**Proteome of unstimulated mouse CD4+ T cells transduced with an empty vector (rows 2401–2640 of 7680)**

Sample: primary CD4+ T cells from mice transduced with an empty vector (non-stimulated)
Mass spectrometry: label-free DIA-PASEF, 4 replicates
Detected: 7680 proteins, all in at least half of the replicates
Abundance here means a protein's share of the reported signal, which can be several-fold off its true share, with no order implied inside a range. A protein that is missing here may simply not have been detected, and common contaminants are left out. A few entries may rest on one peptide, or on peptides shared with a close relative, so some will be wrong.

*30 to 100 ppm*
{"Gene": "Aatf", "Protein id": "Q9JKX4", "Protein": "Protein AATF"}
{"Gene": "Acot2", "Protein id": "Q9QYR9", "Protein": "Acyl-coenzyme A thioesterase 2, mitochondrial"}
{"Gene": "Agfg2", "Protein id": "Q80WC7", "Protein": "Arf-GAP domain and FG repeat-containing protein 2"}
{"Gene": "Ahcyl2", "Protein id": "F8WGT1", "Protein": "S-adenosylhomocysteine hydrolase-like 2"}
{"Gene": "Akr1e2", "Protein id": "Q9DCT1", "Protein": "1,5-anhydro-D-fructose reductase"}
{"Gene": "Aldh16a1", "Protein id": "A0A1B0GSU0", "Protein": "Aldehyde dehydrogenase family 16 member A1"}
{"Gene": "Aldh4a1", "Protein id": "Q8CHT0", "Protein": "Delta-1-pyrroline-5-carboxylate dehydrogenase, mitochondrial"}
{"Gene": "Ankfy1", "Protein id": "Q810B6", "Protein": "Rabankyrin-5"}
{"Gene": "Apaf1", "Protein id": "O88879", "Protein": "Apoptotic protease-activating factor 1"}
{"Gene": "Aqr", "Protein id": "Q8CFQ3", "Protein": "RNA helicase aquarius"}
{"Gene": "Atp6v1h", "Protein id": "Q8BVE3", "Protein": "V-type proton ATPase subunit H"}
{"Gene": "Bag1", "Protein id": "Q60739", "Protein": "BAG family molecular chaperone regulator 1"}
{"Gene": "Bcl2l1", "Protein id": "Q64373", "Protein": "Bcl-2-like protein 1"}
{"Gene": "Bles03", "Protein id": "Q8VD62", "Protein": "UPF0696 protein C11orf68 homolog"}
{"Gene": "Brox", "Protein id": "Q8K2Q7", "Protein": "BRO1 domain-containing protein BROX"}
{"Gene": "C2cd5", "Protein id": "Q7TPS5", "Protein": "C2 domain-containing protein 5"}
{"Gene": "Camk4", "Protein id": "Q8BGR3", "Protein": "Calcium/calmodulin-dependent protein kinase IV"}
{"Gene": "Ccdc25", "Protein id": "Q78PG9", "Protein": "Coiled-coil domain-containing protein 25"}
{"Gene": "Ccdc43", "Protein id": "Q9CR29", "Protein": "Coiled-coil domain-containing protein 43"}
{"Gene": "Ccdc6", "Protein id": "D3YZP9", "Protein": "Coiled-coil domain-containing protein 6"}
{"Gene": "Ccdc88b", "Protein id": "Q4QRL3", "Protein": "Coiled-coil domain-containing protein 88B"}
{"Gene": "Cdca3", "Protein id": "Q99M54", "Protein": "Cell division cycle-associated protein 3"}
{"Gene": "Cdk2ap1", "Protein id": "O35207", "Protein": "Cyclin-dependent kinase 2-associated protein 1"}
{"Gene": "Cenpa", "Protein id": "O35216", "Protein": "Histone H3-like centromeric protein A"}
{"Gene": "Cep55", "Protein id": "Q8BT07", "Protein": "Centrosomal protein of 55 kDa"}
{"Gene": "Cept1", "Protein id": "Q8BGS7", "Protein": "Choline/ethanolaminephosphotransferase 1"}
{"Gene": "Cetn2", "Protein id": "Q9R1K9", "Protein": "Centrin-2"}
{"Gene": "Chaf1a", "Protein id": "Q9QWF0", "Protein": "Chromatin assembly factor 1 subunit A"}
{"Gene": "Chlsn", "Protein id": "Q9CXL3", "Protein": "Cholesin"}
{"Gene": "Chmp3", "Protein id": "Q9CQ10", "Protein": "Charged multivesicular body protein 3"}
{"Gene": "Cip2a", "Protein id": "Q8BWY9", "Protein": "Protein CIP2A"}
{"Gene": "Cit", "Protein id": "P49025", "Protein": "Citron Rho-interacting kinase"}
{"Gene": "Cks1b", "Protein id": "P61025", "Protein": "Cyclin-dependent kinases regulatory subunit 1"}
{"Gene": "Cks2", "Protein id": "P56390", "Protein": "Cyclin-dependent kinases regulatory subunit 2"}
{"Gene": "Clasrp", "Protein id": "Q8CFC7", "Protein": "CLK4-associating serine/arginine rich protein"}
{"Gene": "Clptm1", "Protein id": "Q8VBZ3", "Protein": "Putative lipid scramblase CLPTM1"}
{"Gene": "Cmtm7", "Protein id": "Q9ESD6", "Protein": "CKLF-like MARVEL transmembrane domain-containing protein 7"}
{"Gene": "Cnot3", "Protein id": "Q8K0V4", "Protein": "CCR4-NOT transcription complex subunit 3"}
{"Gene": "Comt", "Protein id": "O88587", "Protein": "Catechol O-methyltransferase"}
{"Gene": "Cops7a", "Protein id": "Q9CZ04", "Protein": "COP9 signalosome complex subunit 7a"}
{"Gene": "Cox20", "Protein id": "Q9D7J4", "Protein": "Cytochrome c oxidase assembly protein COX20, mitochondrial"}
{"Gene": "Cpsf4", "Protein id": "E0CXT7", "Protein": "Cleavage and polyadenylation specificity factor subunit 4"}
{"Gene": "Crmp1", "Protein id": "P97427", "Protein": "Dihydropyrimidinase-related protein 1"}
{"Gene": "Csnk2a2", "Protein id": "O54833", "Protein": "Casein kinase II subunit alpha'"}
{"Gene": "Ctsa", "Protein id": "G3X8T3", "Protein": "Carboxypeptidase"}
{"Gene": "Cyria", "Protein id": "Q8BHZ0", "Protein": "CYFIP-related Rac1 interactor A"}
{"Gene": "Cyth4", "Protein id": "Q80YW0", "Protein": "Cytohesin-4"}
{"Gene": "Dcaf1", "Protein id": "Q80TR8", "Protein": "DDB1- and CUL4-associated factor 1"}
{"Gene": "Dcaf13", "Protein id": "Q6PAC3", "Protein": "DDB1- and CUL4-associated factor 13"}
{"Gene": "Dcun1d1", "Protein id": "Q9QZ73", "Protein": "DCN1-like protein 1"}
{"Gene": "Ddrgk1", "Protein id": "Q80WW9", "Protein": "DDRGK domain-containing protein 1"}
{"Gene": "Derl1", "Protein id": "Q99J56", "Protein": "Derlin-1"}
{"Gene": "Dglucy", "Protein id": "E9QMK9", "Protein": "D-glutamate cyclase"}
{"Gene": "Dhcr24", "Protein id": "Q8VCH6", "Protein": "Delta(24)-sterol reductase"}
{"Gene": "Dhx36", "Protein id": "Q8VHK9", "Protein": "ATP-dependent DNA/RNA helicase DHX36"}
{"Gene": "Dock11", "Protein id": "A2AF47", "Protein": "Dedicator of cytokinesis protein 11"}
{"Gene": "Dok1", "Protein id": "P97465", "Protein": "Docking protein 1"}
{"Gene": "Echdc1", "Protein id": "Q9D9V3", "Protein": "Ethylmalonyl-CoA decarboxylase"}
{"Gene": "Eefsec", "Protein id": "Q9JHW4", "Protein": "Selenocysteine-specific elongation factor"}
{"Gene": "Eif2b2", "Protein id": "Q99LD9", "Protein": "Translation initiation factor eIF2B subunit beta"}
{"Gene": "Elf1", "Protein id": "Q60775", "Protein": "ETS-related transcription factor Elf-1"}
{"Gene": "Elp1", "Protein id": "Q7TT37", "Protein": "Elongator complex protein 1"}
{"Gene": "Elp3", "Protein id": "Q9CZX0", "Protein": "Elongator complex protein 3"}
{"Gene": "Emc4", "Protein id": "Q9CZX9", "Protein": "ER membrane protein complex subunit 4"}
{"Gene": "Emc8", "Protein id": "O70378", "Protein": "ER membrane protein complex subunit 8"}
{"Gene": "Enoph1", "Protein id": "Q8BGB7", "Protein": "Enolase-phosphatase E1"}
{"Gene": "Eps15", "Protein id": "P42567", "Protein": "Epidermal growth factor receptor substrate 15"}
{"Gene": "Ergic1", "Protein id": "Q9DC16", "Protein": "Endoplasmic reticulum-Golgi intermediate compartment protein 1"}
{"Gene": "Espn", "Protein id": "Q9ET47", "Protein": "Espin"}
{"Gene": "Faf1", "Protein id": "P54731", "Protein": "FAS-associated factor 1"}
{"Gene": "Foxk2", "Protein id": "Q3UCQ1", "Protein": "Forkhead box protein K2"}
{"Gene": "Gabarap", "Protein id": "B1AR50", "Protein": "Gamma-aminobutyric acid receptor associated protein"}
{"Gene": "Gbp10", "Protein id": "Q000W5", "Protein": "Guanylate-binding protein 10"}
{"Gene": "Gcdh", "Protein id": "Q60759", "Protein": "Glutaryl-CoA dehydrogenase, mitochondrial"}
{"Gene": "Git1", "Protein id": "Q5F258", "Protein": "GIT ArfGAP 1"}
{"Gene": "Glmn", "Protein id": "Q8BZM1", "Protein": "Glomulin"}
{"Gene": "Gmppa", "Protein id": "Q922H4", "Protein": "Mannose-1-phosphate guanylyltransferase regulatory subunit alpha"}
{"Gene": "Gmppb", "Protein id": "Q8BTZ7", "Protein": "Mannose-1-phosphate guanylyltransferase catalytic subunit beta"}
{"Gene": "Gnl1", "Protein id": "P36916", "Protein": "Guanine nucleotide-binding protein-like 1"}
{"Gene": "Gpd2", "Protein id": "Q64521", "Protein": "Glycerol-3-phosphate dehydrogenase, mitochondrial"}
{"Gene": "Grk6", "Protein id": "A0A286YDZ5", "Protein": "G protein-coupled receptor kinase"}
{"Gene": "Gtf2a2", "Protein id": "Q80ZM7", "Protein": "Transcription initiation factor IIA subunit 2"}
{"Gene": "H2-Q7", "Protein id": "P14429", "Protein": "H-2 class I histocompatibility antigen, Q7 alpha chain"}
{"Gene": "H2-T22", "Protein id": "Q31615", "Protein": "Histocompatibility 2, T region locus 22"}
{"Gene": "Hdac7", "Protein id": "Q8C2B3", "Protein": "Histone deacetylase 7"}
{"Gene": "Hibch", "Protein id": "Q8QZS1", "Protein": "3-hydroxyisobutyryl-CoA hydrolase, mitochondrial"}
{"Gene": "Hmbs", "Protein id": "P22907", "Protein": "Porphobilinogen deaminase"}
{"Gene": "Iars2", "Protein id": "Q8BIJ6", "Protein": "Isoleucine--tRNA ligase, mitochondrial"}
{"Gene": "Ifi203", "Protein id": "E9QAN9", "Protein": "Interferon activated gene 203"}
{"Gene": "Ifi30", "Protein id": "Q9ESY9", "Protein": "Gamma-interferon-inducible lysosomal thiol reductase"}
{"Gene": "Imp3", "Protein id": "Q921Y2", "Protein": "U3 small nucleolar ribonucleoprotein protein IMP3"}
{"Gene": "Ints1", "Protein id": "Q6P4S8", "Protein": "Integrator complex subunit 1"}
{"Gene": "Ints3", "Protein id": "Q7TPD0", "Protein": "Integrator complex subunit 3"}
{"Gene": "Ints8", "Protein id": "Q80V86", "Protein": "Integrator complex subunit 8"}
{"Gene": "Itga6", "Protein id": "Q61739", "Protein": "Integrin alpha-6"}
{"Gene": "Kdelr2", "Protein id": "Q9CQM2", "Protein": "ER lumen protein-retaining receptor 2"}
{"Gene": "Kdsr", "Protein id": "Q6GV12", "Protein": "3-ketodihydrosphingosine reductase"}
{"Gene": "Klc1", "Protein id": "A0A5F8MPZ2", "Protein": "Kinesin light chain"}
{"Gene": "Kntc1", "Protein id": "Q8C3Y4", "Protein": "Kinetochore-associated protein 1"}
{"Gene": "Lad1", "Protein id": "P57016", "Protein": "Ladinin-1"}
{"Gene": "Lamp2", "Protein id": "P17047", "Protein": "Lysosome-associated membrane glycoprotein 2"}
{"Gene": "Lamtor3", "Protein id": "O88653", "Protein": "Ragulator complex protein LAMTOR3"}
{"Gene": "Las1l", "Protein id": "A2BE28", "Protein": "Ribosomal biogenesis protein LAS1L"}
{"Gene": "Lpcat3", "Protein id": "Q91V01", "Protein": "Lysophospholipid acyltransferase 5"}
{"Gene": "Lss", "Protein id": "Q8BLN5", "Protein": "Lanosterol synthase"}
{"Gene": "Madd", "Protein id": "A2AGQ2", "Protein": "MAP kinase-activating death domain protein"}
{"Gene": "Man1a1", "Protein id": "P45700", "Protein": "Mannosyl-oligosaccharide 1,2-alpha-mannosidase IA"}
{"Gene": "Map4k1", "Protein id": "P70218", "Protein": "Mitogen-activated protein kinase kinase kinase kinase 1"}
{"Gene": "Mapk3", "Protein id": "Q63844", "Protein": "Mitogen-activated protein kinase 3"}
{"Gene": "Mapre2", "Protein id": "Q8R001", "Protein": "Microtubule-associated protein RP/EB family member 2"}
{"Gene": "Mboat7", "Protein id": "Q8CHK3", "Protein": "Membrane-bound acylglycerophosphatidylinositol O-acyltransferase MBOAT7"}
{"Gene": "Mcrip1", "Protein id": "Q3UGS4", "Protein": "Mapk-regulated corepressor-interacting protein 1"}
{"Gene": "Mdc1", "Protein id": "Q5PSV9", "Protein": "Mediator of DNA damage checkpoint protein 1"}
{"Gene": "Mdp1", "Protein id": "Q9D967", "Protein": "Magnesium-dependent phosphatase 1"}
{"Gene": "Med22", "Protein id": "Q62276", "Protein": "Mediator of RNA polymerase II transcription subunit 22"}
{"Gene": "Metap2", "Protein id": "O08663", "Protein": "Methionine aminopeptidase 2"}
{"Gene": "Mlkl", "Protein id": "Q9D2Y4", "Protein": "Mixed lineage kinase domain-like protein"}
{"Gene": "Mob4", "Protein id": "Q6PEB6", "Protein": "MOB-like protein phocein"}
{"Gene": "Morf4l1", "Protein id": "A0A087WQB0", "Protein": "Mortality factor 4 like 1"}
{"Gene": "Mrpl10", "Protein id": "Q3TBW2", "Protein": "Large ribosomal subunit protein uL10m"}
{"Gene": "Mrpl15", "Protein id": "Q9CPR5", "Protein": "Large ribosomal subunit protein uL15m"}
{"Gene": "Mrpl21", "Protein id": "Q9D1N9", "Protein": "Large ribosomal subunit protein bL21m"}
{"Gene": "Mrpl40", "Protein id": "Q9Z2Q5", "Protein": "Large ribosomal subunit protein mL40"}
{"Gene": "Mrpl49", "Protein id": "Q9CQ40", "Protein": "Large ribosomal subunit protein mL49"}
{"Gene": "Mrpl53", "Protein id": "Q9D1H8", "Protein": "Large ribosomal subunit protein mL53"}
{"Gene": "Mrpl58", "Protein id": "Q8R035", "Protein": "Large ribosomal subunit protein mL62"}
{"Gene": "Mrps14", "Protein id": "Q9CR88", "Protein": "Small ribosomal subunit protein uS14m"}
{"Gene": "Mrps22", "Protein id": "Q9CXW2", "Protein": "Small ribosomal subunit protein mS22"}
{"Gene": "Mrps27", "Protein id": "Q8BK72", "Protein": "Small ribosomal subunit protein mS27"}
{"Gene": "Mrps28", "Protein id": "Q9CY16", "Protein": "Small ribosomal subunit protein bS1m"}
{"Gene": "Msmo1", "Protein id": "Q9CRA4", "Protein": "Methylsterol monooxygenase 1"}
{"Gene": "Myd88", "Protein id": "P22366", "Protein": "Myeloid differentiation primary response protein MyD88"}
{"Gene": "Nbeal2", "Protein id": "Q6ZQA0", "Protein": "Neurobeachin-like protein 2"}
{"Gene": "Ncaph2", "Protein id": "Q8BSP2", "Protein": "Condensin-2 complex subunit H2"}
{"Gene": "Ncor1", "Protein id": "Q5RIM6", "Protein": "Nuclear receptor co-repressor 1"}
{"Gene": "Nde1", "Protein id": "Q9CZA6", "Protein": "Nuclear distribution protein nudE homolog 1"}
{"Gene": "Ndufb7", "Protein id": "Q9CR61", "Protein": "NADH dehydrogenase [ubiquinone] 1 beta subcomplex subunit 7"}
{"Gene": "Nemp1", "Protein id": "Q6ZQE4", "Protein": "Nuclear envelope integral membrane protein 1"}
{"Gene": "Ngdn", "Protein id": "Q9DB96", "Protein": "Neuroguidin"}
{"Gene": "Nlrx1", "Protein id": "Q3TL44", "Protein": "NLR family member X1"}
{"Gene": "Nol10", "Protein id": "Q5RJG1", "Protein": "Nucleolar protein 10"}
{"Gene": "Nosip", "Protein id": "Q9D6T0", "Protein": "Nitric oxide synthase-interacting protein"}
{"Gene": "Nptn", "Protein id": "P97300", "Protein": "Neuroplastin"}
{"Gene": "Ostc", "Protein id": "Q78XF5", "Protein": "Oligosaccharyltransferase complex subunit OSTC"}
{"Gene": "Ovca2", "Protein id": "Q9D7E3", "Protein": "Esterase OVCA2"}
{"Gene": "Oxa1l", "Protein id": "Q8BGA9", "Protein": "Mitochondrial inner membrane protein OXA1L"}
{"Gene": "Oxnad1", "Protein id": "Q8VE38", "Protein": "Oxidoreductase NAD-binding domain-containing protein 1"}
{"Gene": "Pafah1b3", "Protein id": "Q61205", "Protein": "Platelet-activating factor acetylhydrolase IB subunit alpha1"}
{"Gene": "Pam16", "Protein id": "Q9CQV1", "Protein": "Mitochondrial import inner membrane translocase subunit TIM16"}
{"Gene": "Parp3", "Protein id": "Q3ULW8", "Protein": "Protein mono-ADP-ribosyltransferase PARP3"}
{"Gene": "Pcbd2", "Protein id": "A0A0R4J1R7", "Protein": "4a-hydroxytetrahydrobiopterin dehydratase"}
{"Gene": "Pcyt2", "Protein id": "Q922E4", "Protein": "Ethanolamine-phosphate cytidylyltransferase"}
{"Gene": "Pef1", "Protein id": "Q8BFY6", "Protein": "Peflin"}
{"Gene": "Pfkm", "Protein id": "P47857", "Protein": "ATP-dependent 6-phosphofructokinase, muscle type"}
{"Gene": "Phf3", "Protein id": "B2RQG2", "Protein": "PHD finger protein 3"}
{"Gene": "Pin1", "Protein id": "Q9QUR7", "Protein": "Peptidyl-prolyl cis-trans isomerase NIMA-interacting 1"}
{"Gene": "Polr2l", "Protein id": "P62876", "Protein": "DNA-directed RNA polymerases I, II, and III subunit RPABC5"}
{"Gene": "Pop1", "Protein id": "Q8K205", "Protein": "Processing of 1, ribonuclease P/MRP family, (S. cerevisiae)"}
{"Gene": "Postn", "Protein id": "Q62009", "Protein": "Periostin"}
{"Gene": "Ppil2", "Protein id": "Q9D787", "Protein": "RING-type E3 ubiquitin-protein ligase PPIL2"}
{"Gene": "Ppil4", "Protein id": "Q9CXG3", "Protein": "Peptidyl-prolyl cis-trans isomerase-like 4"}
{"Gene": "Ppm1b", "Protein id": "Q99NF7", "Protein": "protein-serine/threonine phosphatase"}
{"Gene": "Ppp1r8", "Protein id": "Q8R3G1", "Protein": "Nuclear inhibitor of protein phosphatase 1"}
{"Gene": "Ppp2r1b", "Protein id": "Q7TNP2", "Protein": "Serine/threonine-protein phosphatase 2A 65 kDa regulatory subunit A beta isoform"}
{"Gene": "Ppp2r5a", "Protein id": "Q6PD03", "Protein": "Serine/threonine-protein phosphatase 2A 56 kDa regulatory subunit alpha isoform"}
{"Gene": "Ppp2r5c", "Protein id": "Q60996", "Protein": "Serine/threonine-protein phosphatase 2A 56 kDa regulatory subunit gamma isoform"}
{"Gene": "Ppp2r5e", "Protein id": "Q61151", "Protein": "Serine/threonine-protein phosphatase 2A 56 kDa regulatory subunit epsilon isoform"}
{"Gene": "Ppp4r3a", "Protein id": "E9Q481", "Protein": "Protein phosphatase 4 regulatory subunit 3A"}
{"Gene": "Prkag1", "Protein id": "O54950", "Protein": "5'-AMP-activated protein kinase subunit gamma-1"}
{"Gene": "Psme3ip1", "Protein id": "Q91WE2", "Protein": "PSME3-interacting protein"}
{"Gene": "Psmg3", "Protein id": "Q9CZH3", "Protein": "Proteasome assembly chaperone 3"}
{"Gene": "Ptcd3", "Protein id": "Q14C51", "Protein": "Small ribosomal subunit protein mS39"}
{"Gene": "Ptk2b", "Protein id": "Q9QVP9", "Protein": "Protein-tyrosine kinase 2-beta"}
{"Gene": "Pus10", "Protein id": "Q9D3U0", "Protein": "tRNA pseudouridine synthase Pus10"}
{"Gene": "Qki", "Protein id": "Q9QYS9", "Protein": "KH domain-containing RNA-binding protein QKI"}
{"Gene": "Rabgap1l", "Protein id": "A6H6A9", "Protein": "Rab GTPase-activating protein 1-like"}
{"Gene": "Rala", "Protein id": "P63321", "Protein": "Ras-related protein Ral-A"}
{"Gene": "Rasgrp2", "Protein id": "Q9QUG9", "Protein": "RAS guanyl-releasing protein 2"}
{"Gene": "Rbm26", "Protein id": "Q6NZN0", "Protein": "RNA-binding protein 26"}
{"Gene": "Rbm4b", "Protein id": "Q8VE92", "Protein": "RNA-binding protein 4B"}
{"Gene": "Rcor1", "Protein id": "Q8CFE3", "Protein": "REST corepressor 1"}
{"Gene": "Rfx1", "Protein id": "P48377", "Protein": "MHC class II regulatory factor RFX1"}
{"Gene": "Rigi", "Protein id": "Q6Q899", "Protein": "Antiviral innate immune response receptor RIG-I"}
{"Gene": "Rnaseh2a", "Protein id": "Q9CWY8", "Protein": "Ribonuclease H2 subunit A"}
{"Gene": "Rnf20", "Protein id": "Q5DTM8", "Protein": "E3 ubiquitin-protein ligase BRE1A"}
{"Gene": "Rpl7l1", "Protein id": "Q9D8M4", "Protein": "Large ribosomal subunit protein uL30-like 1"}
{"Gene": "Rraga", "Protein id": "Q80X95", "Protein": "Ras-related GTP-binding protein A"}
{"Gene": "Rrp15", "Protein id": "Q9CYX7", "Protein": "RRP15-like protein"}
{"Gene": "RtcA", "Protein id": "Q9D7H3", "Protein": "RNA 3'-terminal phosphate cyclase"}
{"Gene": "Rwdd4", "Protein id": "Q9CPR1", "Protein": "RWD domain-containing protein 4"}
{"Gene": "Scarb2", "Protein id": "O35114", "Protein": "Lysosome membrane protein 2"}
{"Gene": "Sec23a", "Protein id": "Q01405", "Protein": "Protein transport protein Sec23A"}
{"Gene": "Senp3", "Protein id": "Q9EP97", "Protein": "Sentrin-specific protease 3"}
{"Gene": "Sfxn3", "Protein id": "Q91V61", "Protein": "Sideroflexin-3"}
{"Gene": "Sgo2a", "Protein id": "Q7TSY8", "Protein": "Shugoshin 2A"}
{"Gene": "Sh3glb1", "Protein id": "Q9JK48", "Protein": "Endophilin-B1"}
{"Gene": "Shc1", "Protein id": "P98083", "Protein": "SHC-transforming protein 1"}
{"Gene": "Shoc2", "Protein id": "O88520", "Protein": "Leucine-rich repeat protein SHOC-2"}
{"Gene": "Sirt2", "Protein id": "Q8VDQ8", "Protein": "NAD-dependent protein deacetylase sirtuin-2"}
{"Gene": "Sntb2", "Protein id": "Q61235", "Protein": "Beta-2-syntrophin"}
{"Gene": "Srpra", "Protein id": "Q9DBG7", "Protein": "Signal recognition particle receptor subunit alpha"}
{"Gene": "Ssr3", "Protein id": "Q9DCF9", "Protein": "Translocon-associated protein subunit gamma"}
{"Gene": "Strn", "Protein id": "O55106", "Protein": "Striatin"}
{"Gene": "Supt4h1a/Supt4h1b", "Protein id": "P63271", "Protein": "Transcription elongation factor SPT4-A"}
{"Gene": "Suz12", "Protein id": "Q80U70", "Protein": "Polycomb protein Suz12"}
{"Gene": "Syne3", "Protein id": "Q4FZC9", "Protein": "Nesprin-3"}
{"Gene": "Tbl2", "Protein id": "Q9R099", "Protein": "Transducin beta-like protein 2"}
{"Gene": "Thoc5", "Protein id": "A0A0R4J0J6", "Protein": "THO complex 5"}
{"Gene": "Thoc7", "Protein id": "Q7TMY4", "Protein": "THO complex subunit 7 homolog"}
{"Gene": "Tmco1", "Protein id": "Q921L3", "Protein": "Calcium load-activated calcium channel"}
{"Gene": "Tmem160", "Protein id": "Q9D938", "Protein": "Transmembrane protein 160"}
{"Gene": "Tmx2", "Protein id": "Q9D710", "Protein": "Thioredoxin-related transmembrane protein 2"}
{"Gene": "Tpx2", "Protein id": "A2APB8", "Protein": "Targeting protein for Xklp2"}
{"Gene": "Trbv1", "Protein id": "A0A0B4J1G7", "Protein": "T cell receptor beta, variable 1"}
{"Gene": "Trip12", "Protein id": "G5E870", "Protein": "E3 ubiquitin-protein ligase TRIP12"}
{"Gene": "Tsc22d4", "Protein id": "Q9EQN3", "Protein": "TSC22 domain family protein 4"}
{"Gene": "Ttc4", "Protein id": "Q8R3H9", "Protein": "Tetratricopeptide repeat protein 4"}
{"Gene": "Ttr", "Protein id": "P07309", "Protein": "Transthyretin"}
{"Gene": "Ubac2", "Protein id": "Q8R1K1", "Protein": "Ubiquitin-associated domain-containing protein 2"}
{"Gene": "Ube2c", "Protein id": "Q9D1C1", "Protein": "Ubiquitin-conjugating enzyme E2 C"}
{"Gene": "Uqcrh", "Protein id": "P99028", "Protein": "Cytochrome b-c1 complex subunit 6, mitochondrial"}
{"Gene": "Usp15", "Protein id": "Q8R5H1", "Protein": "Ubiquitin carboxyl-terminal hydrolase 15"}
{"Gene": "Vcl", "Protein id": "Q64727", "Protein": "Vinculin"}
{"Gene": "Vma22", "Protein id": "Q8VE99", "Protein": "Vacuolar ATPase assembly protein VMA22"}
{"Gene": "Vsir", "Protein id": "Q9D659", "Protein": "V-type immunoglobulin domain-containing suppressor of T-cell activation"}
{"Gene": "Vti1b", "Protein id": "O88384", "Protein": "Vesicle transport through interaction with t-SNAREs homolog 1B"}
{"Gene": "Wac", "Protein id": "Q924H7", "Protein": "WW domain-containing adapter protein with coiled-coil"}
{"Gene": "Wapl", "Protein id": "Q65Z40", "Protein": "Wings apart-like protein homolog"}
{"Gene": "Wbp4", "Protein id": "Q61048", "Protein": "WW domain-binding protein 4"}
{"Gene": "Wdr33", "Protein id": "Q8K4P0", "Protein": "pre-mRNA 3' end processing protein WDR33"}
{"Gene": "Wtap", "Protein id": "E0CYH0", "Protein": "Pre-mRNA-splicing regulator WTAP"}
{"Gene": "Xpo5", "Protein id": "Q924C1", "Protein": "Exportin-5"}
{"Gene": "Xrcc1", "Protein id": "Q60596", "Protein": "DNA repair protein XRCC1"}
{"Gene": "Ythdc1", "Protein id": "E9Q5K9", "Protein": "YTH domain-containing protein 1"}
{"Gene": "Ythdf3", "Protein id": "Q8BYK6", "Protein": "YTH domain-containing family protein 3"}
{"Gene": "Zbed5", "Protein id": "B2RPU8", "Protein": "Coiled-coil-helix-coiled-coil-helix domain containing 2-like"}
{"Gene": "Zc3h14", "Protein id": "Q8BJ05", "Protein": "Zinc finger CCCH domain-containing protein 14"}
{"Gene": "Zfand6", "Protein id": "Q9DCH6", "Protein": "AN1-type zinc finger protein 6"}
{"Gene": "Zfp82", "Protein id": "Q6P9Y7", "Protein": "Zinc finger protein 82"}
{"Gene": "Zfr", "Protein id": "O88532", "Protein": "Zinc finger RNA-binding protein"}